C-1-tetrahydrofolate synthase, cytoplasmic (MTHFD1) in Oryctolagus cuniculus

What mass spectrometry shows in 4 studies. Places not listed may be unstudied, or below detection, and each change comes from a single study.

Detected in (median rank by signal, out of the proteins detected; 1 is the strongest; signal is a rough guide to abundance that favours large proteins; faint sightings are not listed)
- liver | rank 34 of 800 (3 studies, 33 to 42)
- liver (Oryctolagus cuniculus with Rabbit haemorrhagic disease virus) | rank 45 of 1200 (1 study)
- heart left ventricle | rank 540 of 4300 (1 study)